Liver proteome with combined hepatocyte Tsc1 loss and active RagA in fasted female mice (1 to 210 of 2102)

Hepatocytes of these mice carry two mutations that keep mTORC1 active regardless of conditions: deletion of Tsc1, which removes the brake that insulin normally relieves, and a GTP-locked RagA (Q66L) that signals amino-acid sufficiency. Both were targeted to hepatocytes with an albumin-driven Cre, and whole livers of adult females fasted for 24 hours were compared with those of wild-type mice. In this model, the normal split between portal and central hepatocyte functions fails to form after birth.

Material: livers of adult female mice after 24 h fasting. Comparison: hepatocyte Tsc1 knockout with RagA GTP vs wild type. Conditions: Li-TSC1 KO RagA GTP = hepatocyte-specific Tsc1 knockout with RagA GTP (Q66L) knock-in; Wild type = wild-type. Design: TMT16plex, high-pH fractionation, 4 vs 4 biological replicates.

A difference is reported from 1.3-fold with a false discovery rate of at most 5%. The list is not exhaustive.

Of 7295 proteins tested, 1073 were higher and 1029 lower in “Li-TSC1 KO RagA GTP” than in “Wild type”.

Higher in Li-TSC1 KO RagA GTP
{"Gene": "Orm2", "Protein name": "Alpha-1-acid glycoprotein 2", "Fold change": "10-fold", "Replicates agreeing": "4/4"}
{"Gene": "Tspan8", "Protein name": "Tetraspanin-8", "Fold change": "6.6-fold", "Replicates agreeing": "4/4"}
{"Gene": "Gsta1", "Protein name": "Glutathione S-transferase A1", "Fold change": "6-fold", "Replicates agreeing": "4/4"}
{"Gene": "S100a11", "Protein name": "Protein S100-A11", "Fold change": "5.9-fold", "Replicates agreeing": "4/4"}
{"Gene": "Serpinb6b", "Protein name": "NK13", "Fold change": "5.8-fold", "Replicates agreeing": "4/4"}
{"Gene": "S100a8", "Protein name": "Protein S100-A8", "Fold change": "5.7-fold", "Replicates agreeing": "4/4"}
{"Gene": "Psat1", "Protein name": "Phosphoserine aminotransferase", "Fold change": "5.4-fold", "Replicates agreeing": "4/4"}
{"Gene": "Mup20", "Protein name": "Major urinary protein 20", "Fold change": "5.2-fold", "Replicates agreeing": "4/4"}
{"Gene": "Glipr2", "Protein name": "Golgi-associated plant pathogenesis-related protein 1", "Fold change": "5.1-fold", "Replicates agreeing": "4/4"}
{"Gene": "Asns", "Protein name": "Asparagine synthetase [glutamine-hydrolyzing]", "Fold change": "5-fold", "Replicates agreeing": "4/4"}
{"Gene": "Saa1", "Protein name": "Serum amyloid A-1 protein", "Fold change": "4.9-fold", "Replicates agreeing": "4/4"}
{"Gene": "Tmsb10", "Protein name": "Thymosin beta-10", "Fold change": "4.9-fold", "Replicates agreeing": "4/4"}
{"Gene": "S100a6", "Protein name": "Protein S100-A6", "Fold change": "4.8-fold", "Replicates agreeing": "4/4"}
{"Gene": "Gstm3", "Protein name": "Glutathione S-transferase Mu 3", "Fold change": "4.8-fold", "Replicates agreeing": "4/4"}
{"Gene": "Clu", "Protein name": "Clusterin", "Fold change": "4.2-fold", "Replicates agreeing": "4/4"}
{"Gene": "Ly6d", "Protein name": "Lymphocyte antigen 6D", "Fold change": "4.1-fold", "Replicates agreeing": "4/4"}
{"Gene": "Gsta2", "Protein name": "Glutathione S-transferase A2", "Fold change": "4.1-fold", "Replicates agreeing": "4/4"}
{"Gene": "Ctsg", "Protein name": "Cathepsin G", "Fold change": "4-fold", "Replicates agreeing": "4/4"}
{"Gene": "Ahnak2", "Protein name": "", "Fold change": "4-fold", "Replicates agreeing": "4/4"}
{"Gene": "Igf2bp3", "Protein name": "Insulin-like growth factor 2 mRNA-binding protein 3", "Fold change": "4-fold", "Replicates agreeing": "4/4"}
{"Gene": "Col3a1", "Protein name": "Collagen alpha-1(III) chain", "Fold change": "4-fold", "Replicates agreeing": "4/4"}
{"Gene": "Ngp", "Protein name": "Neutrophilic granule protein", "Fold change": "3.9-fold", "Replicates agreeing": "4/4"}
{"Gene": "Smpd3", "Protein name": "Sphingomyelin phosphodiesterase 3", "Fold change": "3.8-fold", "Replicates agreeing": "4/4"}
{"Gene": "Gpnmb", "Protein name": "Transmembrane glycoprotein NMB", "Fold change": "3.7-fold", "Replicates agreeing": "4/4"}
{"Gene": "Cyp26a1", "Protein name": "Cytochrome P450 26A1", "Fold change": "3.6-fold", "Replicates agreeing": "4/4"}
{"Gene": "Lgals3", "Protein name": "Galectin-3", "Fold change": "3.6-fold", "Replicates agreeing": "4/4"}
{"Gene": "Slc25a4", "Protein name": "ADP/ATP translocase 1", "Fold change": "3.6-fold", "Replicates agreeing": "4/4"}
{"Gene": "Isyna1", "Protein name": "Inositol-3-phosphate synthase 1", "Fold change": "3.6-fold", "Replicates agreeing": "4/4"}
{"Gene": "Casp12", "Protein name": "Caspase-12", "Fold change": "3.5-fold", "Replicates agreeing": "4/4"}
{"Gene": "Nucb2", "Protein name": "Nucleobindin-2", "Fold change": "3.5-fold", "Replicates agreeing": "4/4"}
{"Gene": "Il1rn", "Protein name": "Interleukin-1 receptor antagonist protein", "Fold change": "3.4-fold", "Replicates agreeing": "4/4"}
{"Gene": "Lcn2", "Protein name": "Neutrophil gelatinase-associated lipocalin", "Fold change": "3.4-fold", "Replicates agreeing": "4/4"}
{"Gene": "Plod2", "Protein name": "Procollagen-lysine,2-oxoglutarate 5-dioxygenase 2", "Fold change": "3.3-fold", "Replicates agreeing": "4/4"}
{"Gene": "Gipc2", "Protein name": "PDZ domain-containing protein GIPC2", "Fold change": "3.3-fold", "Replicates agreeing": "4/4"}
{"Gene": "Basp1", "Protein name": "Brain acid soluble protein 1", "Fold change": "3.3-fold", "Replicates agreeing": "4/4"}
{"Gene": "Acmsd", "Protein name": "2-amino-3-carboxymuconate-6-semialdehyde decarboxylase", "Fold change": "3.3-fold", "Replicates agreeing": "4/4"}
{"Gene": "Gvin1", "Protein name": "Interferon-induced very large GTPase 1", "Fold change": "3.2-fold", "Replicates agreeing": "4/4"}
{"Gene": "Apobr", "Protein name": "Apolipoprotein B receptor", "Fold change": "3.2-fold", "Replicates agreeing": "4/4"}
{"Gene": "Smoc2", "Protein name": "SPARC-related modular calcium-binding protein 2", "Fold change": "3.2-fold", "Replicates agreeing": "4/4"}
{"Gene": "Enah", "Protein name": "Protein enabled homolog", "Fold change": "3.2-fold", "Replicates agreeing": "4/4"}
{"Gene": "Fblim1", "Protein name": "Filamin-binding LIM protein 1", "Fold change": "3.2-fold", "Replicates agreeing": "4/4"}
{"Gene": "Prg4", "Protein name": "Proteoglycan 4", "Fold change": "3.2-fold", "Replicates agreeing": "4/4"}
{"Gene": "S100a9", "Protein name": "Protein S100-A9", "Fold change": "3.2-fold", "Replicates agreeing": "4/4"}
{"Gene": "Krt18", "Protein name": "Keratin, type I cytoskeletal 18", "Fold change": "3.1-fold", "Replicates agreeing": "4/4"}
{"Gene": "Nol3", "Protein name": "Nucleolar protein 3", "Fold change": "3.1-fold", "Replicates agreeing": "4/4"}
{"Gene": "Tpd52", "Protein name": "Tumor protein D52", "Fold change": "3.1-fold", "Replicates agreeing": "4/4"}
{"Gene": "Espn", "Protein name": "Espin", "Fold change": "3.1-fold", "Replicates agreeing": "4/4"}
{"Gene": "Mast2", "Protein name": "Microtubule-associated serine/threonine-protein kinase 2", "Fold change": "3.1-fold", "Replicates agreeing": "4/4"}
{"Gene": "Tsen2", "Protein name": "tRNA-splicing endonuclease subunit Sen2", "Fold change": "3.1-fold", "Replicates agreeing": "4/4"}
{"Gene": "Col15a1", "Protein name": "Collagen alpha-1(XV) chain", "Fold change": "3-fold", "Replicates agreeing": "4/4"}
{"Gene": "Col1a2", "Protein name": "Collagen alpha-2(I) chain", "Fold change": "3-fold", "Replicates agreeing": "4/4"}
{"Gene": "Hkdc1", "Protein name": "Hexokinase HKDC1", "Fold change": "3-fold", "Replicates agreeing": "4/4"}
{"Gene": "Ifi27l2b", "Protein name": "Interferon alpha-inducible protein 27-like protein 2B", "Fold change": "3-fold", "Replicates agreeing": "4/4"}
{"Gene": "Apol9a", "Protein name": "Apol9a protein", "Fold change": "3-fold", "Replicates agreeing": "4/4"}
{"Gene": "Rasal1", "Protein name": "RasGAP-activating-like protein 1", "Fold change": "3-fold", "Replicates agreeing": "4/4"}
{"Gene": "Tes", "Protein name": "Testin", "Fold change": "3-fold", "Replicates agreeing": "4/4"}
{"Gene": "Ppl", "Protein name": "Periplakin", "Fold change": "3-fold", "Replicates agreeing": "4/4"}
{"Gene": "Epdr1", "Protein name": "Mammalian ependymin-related protein 1", "Fold change": "2.9-fold", "Replicates agreeing": "4/4"}
{"Gene": "Mrc2", "Protein name": "C-type mannose receptor 2", "Fold change": "2.9-fold", "Replicates agreeing": "4/4"}
{"Gene": "Serpina3n", "Protein name": "Serine protease inhibitor A3N", "Fold change": "2.9-fold", "Replicates agreeing": "4/4"}
{"Gene": "Epb41l1", "Protein name": "Band 4.1-like protein 1", "Fold change": "2.9-fold", "Replicates agreeing": "4/4"}
{"Gene": "Tm4sf4", "Protein name": "Transmembrane 4 L6 family member 4", "Fold change": "2.9-fold", "Replicates agreeing": "4/4"}
{"Gene": "Ak1", "Protein name": "Adenylate kinase isoenzyme 1", "Fold change": "2.9-fold", "Replicates agreeing": "4/4"}
{"Gene": "H2-Aa", "Protein name": "H-2 class II histocompatibility antigen, A-B alpha chain", "Fold change": "2.9-fold", "Replicates agreeing": "4/4"}
{"Gene": "Krt8", "Protein name": "Keratin, type II cytoskeletal 8", "Fold change": "2.8-fold", "Replicates agreeing": "4/4"}
{"Gene": "Camp", "Protein name": "Cathelicidin antimicrobial peptide", "Fold change": "2.8-fold", "Replicates agreeing": "4/4"}
{"Gene": "Atp5if1", "Protein name": "ATPase inhibitor, mitochondrial", "Fold change": "2.8-fold", "Replicates agreeing": "4/4"}
{"Gene": "Col1a1", "Protein name": "Collagen alpha-1(I) chain", "Fold change": "2.8-fold", "Replicates agreeing": "4/4"}
{"Gene": "Mvp", "Protein name": "Major vault protein", "Fold change": "2.8-fold", "Replicates agreeing": "4/4"}
{"Gene": "Clic5", "Protein name": "Chloride intracellular channel protein 5", "Fold change": "2.8-fold", "Replicates agreeing": "4/4"}
{"Gene": "Thy1", "Protein name": "Thy-1 membrane glycoprotein", "Fold change": "2.7-fold", "Replicates agreeing": "4/4"}
{"Gene": "Lsp1", "Protein name": "Lymphocyte-specific protein 1", "Fold change": "2.7-fold", "Replicates agreeing": "4/4"}
{"Gene": "Anxa1", "Protein name": "Annexin A1", "Fold change": "2.7-fold", "Replicates agreeing": "4/4"}
{"Gene": "Ap1s2", "Protein name": "AP-1 complex subunit sigma-2", "Fold change": "2.7-fold", "Replicates agreeing": "4/4"}
{"Gene": "Chsy3", "Protein name": "Chondroitin sulfate synthase 3", "Fold change": "2.7-fold", "Replicates agreeing": "4/4"}
{"Gene": "Spp1", "Protein name": "Osteopontin", "Fold change": "2.6-fold", "Replicates agreeing": "4/4"}
{"Gene": "Pcolce", "Protein name": "Procollagen C-endopeptidase enhancer 1", "Fold change": "2.6-fold", "Replicates agreeing": "4/4"}
{"Gene": "Epx", "Protein name": "Eosinophil peroxidase", "Fold change": "2.6-fold", "Replicates agreeing": "4/4"}
{"Gene": "Rabepk", "Protein name": "Rab9 effector protein with kelch motifs", "Fold change": "2.6-fold", "Replicates agreeing": "4/4"}
{"Gene": "Nebl", "Protein name": "LIM zinc-binding domain-containing Nebulette", "Fold change": "2.6-fold", "Replicates agreeing": "4/4"}
{"Gene": "Gas2", "Protein name": "Growth arrest-specific protein 2", "Fold change": "2.6-fold", "Replicates agreeing": "4/4"}
{"Gene": "Cd63", "Protein name": "CD63 antigen", "Fold change": "2.6-fold", "Replicates agreeing": "4/4"}
{"Gene": "Akr1b7", "Protein name": "Aldo-keto reductase family 1 member B7", "Fold change": "2.6-fold", "Replicates agreeing": "4/4"}
{"Gene": "Slc35b3", "Protein name": "Adenosine 3'-phospho 5'-phosphosulfate transporter 2", "Fold change": "2.6-fold", "Replicates agreeing": "4/4"}
{"Gene": "Ttc39a", "Protein name": "Tetratricopeptide repeat protein 39A", "Fold change": "2.6-fold", "Replicates agreeing": "4/4"}
{"Gene": "Anxa5", "Protein name": "Annexin A5", "Fold change": "2.6-fold", "Replicates agreeing": "4/4"}
{"Gene": "Col5a2", "Protein name": "Collagen alpha-2(V) chain", "Fold change": "2.5-fold", "Replicates agreeing": "4/4"}
{"Gene": "Cd177", "Protein name": "CD177 antigen", "Fold change": "2.5-fold", "Replicates agreeing": "4/4"}
{"Gene": "Ugdh", "Protein name": "UDP-glucose 6-dehydrogenase", "Fold change": "2.5-fold", "Replicates agreeing": "4/4"}
{"Gene": "Tmsb4x", "Protein name": "Thymosin beta-4", "Fold change": "2.5-fold", "Replicates agreeing": "4/4"}
{"Gene": "Rbp1", "Protein name": "Retinol-binding protein 1", "Fold change": "2.5-fold", "Replicates agreeing": "4/4"}
{"Gene": "Crip1", "Protein name": "Cysteine-rich protein 1", "Fold change": "2.5-fold", "Replicates agreeing": "4/4"}
{"Gene": "Eppk1", "Protein name": "Epiplakin", "Fold change": "2.5-fold", "Replicates agreeing": "4/4"}
{"Gene": "Ccl9", "Protein name": "C-C motif chemokine 9", "Fold change": "2.5-fold", "Replicates agreeing": "4/4"}
{"Gene": "Tia1", "Protein name": "Cytotoxic granule associated RNA binding protein TIA1", "Fold change": "2.5-fold", "Replicates agreeing": "4/4"}
{"Gene": "Ahnak", "Protein name": "AHNAK nucleoprotein", "Fold change": "2.4-fold", "Replicates agreeing": "4/4"}
{"Gene": "C9", "Protein name": "Complement component C9", "Fold change": "2.4-fold", "Replicates agreeing": "4/4"}
{"Gene": "Fhl3", "Protein name": "Four and a half LIM domains protein 3", "Fold change": "2.4-fold", "Replicates agreeing": "4/4"}
{"Gene": "Psph", "Protein name": "Phosphoserine phosphatase", "Fold change": "2.4-fold", "Replicates agreeing": "4/4"}
{"Gene": "Nenf", "Protein name": "Neudesin", "Fold change": "2.4-fold", "Replicates agreeing": "4/4"}
{"Gene": "Unc13b", "Protein name": "Protein unc-13 homolog B", "Fold change": "2.4-fold", "Replicates agreeing": "4/4"}
{"Gene": "Ep400", "Protein name": "E1A-binding protein p400", "Fold change": "2.4-fold", "Replicates agreeing": "4/4"}
{"Gene": "Myh10", "Protein name": "Myosin-10", "Fold change": "2.4-fold", "Replicates agreeing": "4/4"}
{"Gene": "2200002D01Rik", "Protein name": "RIKEN cDNA 2200002D01 gene", "Fold change": "2.4-fold", "Replicates agreeing": "4/4"}
{"Gene": "Kcnn2/Kcnn3", "Protein name": "Small conductance calcium-activated potassium channel protein 2", "Fold change": "2.4-fold", "Replicates agreeing": "4/4"}

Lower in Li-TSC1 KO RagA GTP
{"Gene name": "Cyp3a44", "Protein name": "Cytochrome P450 3A", "Fold change": "8.6-fold", "Replicates agreeing": "4/4"}
{"Gene name": "Cyp3a16", "Protein name": "Cytochrome P450 3A16", "Fold change": "6.8-fold", "Replicates agreeing": "4/4"}
{"Gene name": "Cyp3a41a", "Protein name": "Cytochrome P450 3A41", "Fold change": "6.6-fold", "Replicates agreeing": "4/4"}
{"Gene name": "Slco1a1", "Protein name": "Solute carrier organic anion transporter family member 1A1", "Fold change": "6.2-fold", "Replicates agreeing": "4/4"}
{"Gene name": "Cyp4a10", "Protein name": "Cytochrome P450 4A10", "Fold change": "6.1-fold", "Replicates agreeing": "4/4"}
{"Gene name": "Slc22a5", "Protein name": "Organic cation/carnitine transporter 2", "Fold change": "5.5-fold", "Replicates agreeing": "4/4"}
{"Gene name": "Ces3a", "Protein name": "Carboxylesterase 3A", "Fold change": "5.5-fold", "Replicates agreeing": "4/4"}
{"Gene name": "Cyp2a22", "Protein name": "Cytochrome P450", "Fold change": "5.5-fold", "Replicates agreeing": "4/4"}
{"Gene name": "Mgll", "Protein name": "Monoglyceride lipase", "Fold change": "5.4-fold", "Replicates agreeing": "4/4"}
{"Gene name": "Thrsp", "Protein name": "Thyroid hormone-inducible hepatic protein", "Fold change": "5-fold", "Replicates agreeing": "4/4"}
{"Gene name": "Slc10a1", "Protein name": "Hepatic sodium/bile acid cotransporter", "Fold change": "5-fold", "Replicates agreeing": "4/4"}
{"Gene name": "Serpina3k", "Protein name": "Serine protease inhibitor A3K", "Fold change": "4.7-fold", "Replicates agreeing": "4/4"}
{"Gene name": "Cyp2c69", "Protein name": "Cytochrome P450, family 2, subfamily c, polypeptide 69", "Fold change": "4.5-fold", "Replicates agreeing": "4/4"}
{"Gene name": "Sult2a8", "Protein name": "Sulfotransferase 2A8", "Fold change": "4.3-fold", "Replicates agreeing": "4/4"}
{"Gene name": "Serpina1e", "Protein name": "Alpha-1-antitrypsin 1-5", "Fold change": "4.3-fold", "Replicates agreeing": "4/4"}
{"Gene name": "Plin2", "Protein name": "Perilipin-2", "Fold change": "4.3-fold", "Replicates agreeing": "4/4"}
{"Gene name": "Sult2a3", "Protein name": "Sulfotransferase", "Fold change": "4.3-fold", "Replicates agreeing": "4/4"}
{"Gene name": "Hbb-bs", "Protein name": "Beta-globin", "Fold change": "4.3-fold", "Replicates agreeing": "4/4"}
{"Gene name": "Slc22a26", "Protein name": "Solute carrier family 22 (organic cation transporter), member 26", "Fold change": "4.3-fold", "Replicates agreeing": "4/4"}
{"Gene name": "A1bg", "Protein name": "Alpha-1B-glycoprotein", "Fold change": "4.2-fold", "Replicates agreeing": "4/4"}
{"Gene name": "Ugt2b1", "Protein name": "UDP-glucuronosyltransferase", "Fold change": "4.2-fold", "Replicates agreeing": "4/4"}
{"Gene name": "Hba", "Protein name": "Hemoglobin subunit alpha", "Fold change": "4-fold", "Replicates agreeing": "4/4"}
{"Gene name": "Ca1", "Protein name": "Carbonic anhydrase 1", "Fold change": "4-fold", "Replicates agreeing": "4/4"}
{"Gene name": "Fmo3", "Protein name": "Flavin-containing monooxygenase 3", "Fold change": "4-fold", "Replicates agreeing": "4/4"}
{"Gene name": "Retsat", "Protein name": "All-trans-retinol 13,14-reductase", "Fold change": "4-fold", "Replicates agreeing": "4/4"}
{"Gene name": "Cyp4a14", "Protein name": "Cytochrome P450 4A14", "Fold change": "4-fold", "Replicates agreeing": "4/4"}
{"Gene name": "Acot1", "Protein name": "Acyl-coenzyme A thioesterase 1", "Fold change": "3.9-fold", "Replicates agreeing": "4/4"}
{"Gene name": "Ces1f", "Protein name": "Carboxylesterase 1F", "Fold change": "3.9-fold", "Replicates agreeing": "4/4"}
{"Gene name": "Slc22a30", "Protein name": "Solute carrier family 22, member 30", "Fold change": "3.8-fold", "Replicates agreeing": "4/4"}
{"Gene name": "Slc4a1", "Protein name": "Band 3 anion transport protein", "Fold change": "3.8-fold", "Replicates agreeing": "4/4"}
{"Gene name": "Cyp2a4", "Protein name": "Cytochrome P450 2A4", "Fold change": "3.8-fold", "Replicates agreeing": "4/4"}
{"Gene name": "Ca2", "Protein name": "Carbonic anhydrase 2", "Fold change": "3.8-fold", "Replicates agreeing": "4/4"}
{"Gene name": "Ces3b", "Protein name": "Carboxylesterase 3B", "Fold change": "3.7-fold", "Replicates agreeing": "4/4"}
{"Gene name": "Slc22a1", "Protein name": "Solute carrier family 22 member 1", "Fold change": "3.7-fold", "Replicates agreeing": "4/4"}
{"Gene name": "Mup6/Mup18/Mup11/…", "Protein name": "Major urinary protein 6", "Fold change": "3.6-fold", "Replicates agreeing": "4/4"}
{"Gene name": "Tnn", "Protein name": "Tenascin-N", "Fold change": "3.6-fold", "Replicates agreeing": "4/4"}
{"Gene name": "Ca3", "Protein name": "Carbonic anhydrase 3", "Fold change": "3.5-fold", "Replicates agreeing": "4/4"}
{"Gene name": "Slc2a2", "Protein name": "Solute carrier family 2, facilitated glucose transporter member 2", "Fold change": "3.5-fold", "Replicates agreeing": "4/4"}
{"Gene name": "Acot3", "Protein name": "Acyl-coenzyme A thioesterase 3", "Fold change": "3.5-fold", "Replicates agreeing": "4/4"}
{"Gene name": "Spta1", "Protein name": "Spectrin alpha chain, erythrocytic 1", "Fold change": "3.4-fold", "Replicates agreeing": "4/4"}
{"Gene name": "St3gal6", "Protein name": "Type 2 lactosamine alpha-2,3-sialyltransferase", "Fold change": "3.4-fold", "Replicates agreeing": "4/4"}
{"Gene name": "Pdk4", "Protein name": "[Pyruvate dehydrogenase (acetyl-transferring)] kinase isozyme 4, mitochondrial", "Fold change": "3.4-fold", "Replicates agreeing": "4/4"}
{"Gene name": "Ugt1a2", "Protein name": "UDP-glucuronosyltransferase 1-2", "Fold change": "3.3-fold", "Replicates agreeing": "4/4"}
{"Gene name": "Slco2b1", "Protein name": "Solute carrier organic anion transporter family member 2B1", "Fold change": "3.3-fold", "Replicates agreeing": "4/4"}
{"Gene name": "Cdo1", "Protein name": "Cysteine dioxygenase type 1", "Fold change": "3.3-fold", "Replicates agreeing": "4/4"}
{"Gene name": "Apoa4", "Protein name": "Apolipoprotein A-IV", "Fold change": "3.3-fold", "Replicates agreeing": "4/4"}
{"Gene name": "Sult3a1", "Protein name": "Amine sulfotransferase", "Fold change": "3.2-fold", "Replicates agreeing": "4/4"}
{"Gene name": "Cyp1a2", "Protein name": "Cytochrome P450 1A2", "Fold change": "3.2-fold", "Replicates agreeing": "4/4"}
{"Gene name": "Sptb", "Protein name": "Spectrin beta chain, erythrocytic", "Fold change": "3.1-fold", "Replicates agreeing": "4/4"}
{"Gene name": "Mup3", "Protein name": "Major urinary protein 3", "Fold change": "3.1-fold", "Replicates agreeing": "4/4"}
{"Gene name": "Vnn1", "Protein name": "Pantetheinase", "Fold change": "3.1-fold", "Replicates agreeing": "4/4"}
{"Gene name": "Hao2", "Protein name": "2-Hydroxyacid oxidase 2", "Fold change": "3.1-fold", "Replicates agreeing": "4/4"}
{"Gene name": "Abcg5", "Protein name": "ATP-binding cassette sub-family G member 5", "Fold change": "3.1-fold", "Replicates agreeing": "4/4"}
{"Gene name": "Fabp1", "Protein name": "Fatty acid-binding protein, liver", "Fold change": "3.1-fold", "Replicates agreeing": "4/4"}
{"Gene name": "Sult1a1", "Protein name": "Sulfotransferase", "Fold change": "3-fold", "Replicates agreeing": "4/4"}
{"Gene name": "Bpgm", "Protein name": "Bisphosphoglycerate mutase", "Fold change": "3-fold", "Replicates agreeing": "4/4"}
{"Gene name": "Pex11a", "Protein name": "Peroxisomal membrane protein 11A", "Fold change": "3-fold", "Replicates agreeing": "4/4"}
{"Gene name": "Hmgcs2", "Protein name": "Hydroxymethylglutaryl-CoA synthase, mitochondrial", "Fold change": "3-fold", "Replicates agreeing": "4/4"}
{"Gene name": "Slco1a4", "Protein name": "Solute carrier organic anion transporter family member 1A4", "Fold change": "2.9-fold", "Replicates agreeing": "4/4"}
{"Gene name": "Acat1", "Protein name": "Acetyl-CoA acetyltransferase, mitochondrial", "Fold change": "2.9-fold", "Replicates agreeing": "4/4"}
{"Gene name": "Pklr", "Protein name": "Pyruvate kinase PKLR", "Fold change": "2.9-fold", "Replicates agreeing": "4/4"}
{"Gene name": "Cmah", "Protein name": "Cytidine monophosphate-N-acetylneuraminic acid hydroxylase", "Fold change": "2.9-fold", "Replicates agreeing": "4/4"}
{"Gene name": "Alb", "Protein name": "Albumin", "Fold change": "2.9-fold", "Replicates agreeing": "4/4"}
{"Gene name": "Acss3", "Protein name": "Acyl-CoA synthetase short-chain family member 3, mitochondrial", "Fold change": "2.9-fold", "Replicates agreeing": "4/4"}
{"Gene name": "Epb42", "Protein name": "Protein 4.2", "Fold change": "2.9-fold", "Replicates agreeing": "4/4"}
{"Gene name": "Csrp3", "Protein name": "Cysteine and glycine-rich protein 3", "Fold change": "2.8-fold", "Replicates agreeing": "4/4"}
{"Gene name": "Ces1d", "Protein name": "Carboxylesterase 1D", "Fold change": "2.8-fold", "Replicates agreeing": "4/4"}
{"Gene name": "Ank1", "Protein name": "Ankyrin-1", "Fold change": "2.8-fold", "Replicates agreeing": "4/4"}
{"Gene name": "Hsd3b7", "Protein name": "3 beta-hydroxysteroid dehydrogenase type 7", "Fold change": "2.8-fold", "Replicates agreeing": "4/4"}
{"Gene name": "Nt5e", "Protein name": "5'-nucleotidase", "Fold change": "2.8-fold", "Replicates agreeing": "4/4"}
{"Gene name": "Acox1", "Protein name": "Peroxisomal acyl-coenzyme A oxidase 1", "Fold change": "2.8-fold", "Replicates agreeing": "4/4"}
{"Gene name": "Acot2", "Protein name": "Acyl-coenzyme A thioesterase 2, mitochondrial", "Fold change": "2.8-fold", "Replicates agreeing": "4/4"}
{"Gene name": "Oat", "Protein name": "Ornithine aminotransferase, mitochondrial", "Fold change": "2.7-fold", "Replicates agreeing": "4/4"}
{"Gene name": "Cyp2e1", "Protein name": "Cytochrome P450 2E1", "Fold change": "2.7-fold", "Replicates agreeing": "4/4"}
{"Gene name": "Slc30a10", "Protein name": "Calcium/manganese antiporter SLC30A10", "Fold change": "2.7-fold", "Replicates agreeing": "4/4"}
{"Gene name": "Plin5", "Protein name": "Perilipin-5", "Fold change": "2.7-fold", "Replicates agreeing": "4/4"}
{"Gene name": "Lhpp", "Protein name": "Phospholysine phosphohistidine inorganic pyrophosphate phosphatase", "Fold change": "2.7-fold", "Replicates agreeing": "4/4"}
{"Gene name": "Tymp", "Protein name": "Thymidine phosphorylase", "Fold change": "2.7-fold", "Replicates agreeing": "4/4"}
{"Gene name": "Cyp2c54", "Protein name": "Cytochrome P450 2C54", "Fold change": "2.7-fold", "Replicates agreeing": "4/4"}
{"Gene name": "Ehhadh", "Protein name": "Peroxisomal bifunctional enzyme", "Fold change": "2.6-fold", "Replicates agreeing": "4/4"}
{"Gene name": "Me1", "Protein name": "NADP-dependent malic enzyme", "Fold change": "2.6-fold", "Replicates agreeing": "4/4"}
{"Gene name": "Sult2a1", "Protein name": "Sulfotransferase 2A1", "Fold change": "2.6-fold", "Replicates agreeing": "4/4"}
{"Gene name": "Add2", "Protein name": "Beta-adducin", "Fold change": "2.6-fold", "Replicates agreeing": "4/4"}
{"Gene name": "Ceacam1", "Protein name": "Cell adhesion molecule CEACAM1", "Fold change": "2.6-fold", "Replicates agreeing": "4/4"}
{"Gene name": "Glul", "Protein name": "Glutamine synthetase", "Fold change": "2.6-fold", "Replicates agreeing": "4/4"}
{"Gene name": "Ech1", "Protein name": "Delta(3,5)-Delta(2,4)-dienoyl-CoA isomerase, mitochondrial", "Fold change": "2.6-fold", "Replicates agreeing": "4/4"}
{"Gene name": "Slc22a27", "Protein name": "Solute carrier family 22 member 27", "Fold change": "2.6-fold", "Replicates agreeing": "4/4"}
{"Gene name": "Afmid", "Protein name": "Kynurenine formamidase", "Fold change": "2.6-fold", "Replicates agreeing": "4/4"}
{"Gene name": "Ppp1r3g", "Protein name": "Protein phosphatase 1 regulatory subunit 3G", "Fold change": "2.6-fold", "Replicates agreeing": "4/4"}
{"Gene name": "Ces2a", "Protein name": "Pyrethroid hydrolase Ces2a", "Fold change": "2.6-fold", "Replicates agreeing": "4/4"}
{"Gene name": "Slc17a3", "Protein name": "", "Fold change": "2.6-fold", "Replicates agreeing": "4/4"}
{"Gene name": "Ugt1a10", "Protein name": "UDP-glucuronosyltransferase", "Fold change": "2.6-fold", "Replicates agreeing": "4/4"}
{"Gene name": "Pnpla2", "Protein name": "Patatin-like phospholipase domain-containing protein 2", "Fold change": "2.6-fold", "Replicates agreeing": "4/4"}
{"Gene name": "Insig2", "Protein name": "Insulin-induced gene 2 protein", "Fold change": "2.6-fold", "Replicates agreeing": "4/4"}
{"Gene name": "Slc43a1", "Protein name": "Large neutral amino acids transporter small subunit 3", "Fold change": "2.5-fold", "Replicates agreeing": "4/4"}
{"Gene name": "Soat2", "Protein name": "Sterol O-acyltransferase 2", "Fold change": "2.5-fold", "Replicates agreeing": "4/4"}
{"Gene name": "Acsl1", "Protein name": "Long-chain-fatty-acid--CoA ligase 1", "Fold change": "2.5-fold", "Replicates agreeing": "4/4"}
{"Gene name": "Dmtn", "Protein name": "Dematin", "Fold change": "2.5-fold", "Replicates agreeing": "4/4"}
{"Gene name": "Hsdl2", "Protein name": "Hydroxysteroid dehydrogenase-like protein 2", "Fold change": "2.5-fold", "Replicates agreeing": "4/4"}
{"Gene name": "Cyp2c38", "Protein name": "Cytochrome P450 2C38", "Fold change": "2.5-fold", "Replicates agreeing": "4/4"}
{"Gene name": "Slc38a3", "Protein name": "Sodium-coupled neutral amino acid transporter 3", "Fold change": "2.5-fold", "Replicates agreeing": "4/4"}
{"Gene name": "Pon1", "Protein name": "Serum paraoxonase/arylesterase 1", "Fold change": "2.5-fold", "Replicates agreeing": "4/4"}
{"Gene name": "Timd4", "Protein name": "T-cell immunoglobulin and mucin domain-containing protein 4", "Fold change": "2.5-fold", "Replicates agreeing": "4/4"}
{"Gene name": "Pdk1", "Protein name": "[Pyruvate dehydrogenase (acetyl-transferring)] kinase isozyme 1, mitochondrial", "Fold change": "2.5-fold", "Replicates agreeing": "4/4"}
{"Gene name": "Taf6l", "Protein name": "TAF6-like RNA polymerase II p300/CBP-associated factor-associated factor 65 kDa subunit 6L", "Fold change": "2.5-fold", "Replicates agreeing": "4/4"}

Cytochrome P450s of the 3A and 4A families, the bile-acid importer NTCP (Slc10a1) and several carboxylesterases drop sharply. Asparagine synthetase and phosphoserine aminotransferase, both amino-acid-response enzymes, rise together with acute-phase proteins such as Orm2 and serum amyloid A. Neutrophil proteins (S100a8, Ngp, cathepsin G) and collagen III also rise, pointing to immune-cell infiltration and matrix changes in the whole tissue, while lower haemoglobin and carbonic anhydrase 1 suggest less blood in the mutant livers.